# Schizosaccharomyces pombe tRNA pseudouridine synthase 1 (pus1)

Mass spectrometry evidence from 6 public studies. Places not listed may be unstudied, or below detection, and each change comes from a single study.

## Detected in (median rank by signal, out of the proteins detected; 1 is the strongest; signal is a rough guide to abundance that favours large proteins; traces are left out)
• cultured cells — rank 1200 of 2400 (4 studies, 710 to 1500)

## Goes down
• fission yeast p41-nmt1:slp1 cells grown in EMM; thiamine (4 h, slp1 repression) vs 0 h: 1.8× (n=4)
• fission yeast p41-nmt1:slp1 cells grown in EMM; thiamine (5 h, slp1 repression) vs 0 h: 1.6× (n=4)
• fission yeast p41-nmt1:slp1 cells grown in EMM; thiamine (6 h, slp1 repression) vs 0 h: 1.6× (n=4)
• Schizosaccharomyces pombe whole-cell lysates; phosphate-free medium for 4 h vs before starvation: 1.3×
• Schizosaccharomyces pombe whole-cell lysates; phosphate-free medium for 8 h vs before starvation: 1.6×
• Schizosaccharomyces pombe whole-cell lysates; phosphate-free medium for 12 h vs before starvation: 1.7×
• Schizosaccharomyces pombe whole-cell lysates; phosphate-free medium for 24 h vs before starvation: 1.9×
• culture medium of Schizosaccharomyces pombe cells grown in defined synthetic medium for 12 h; phosphate starvation for 12 h vs phosphate-replete medium: 1.7× (n=3)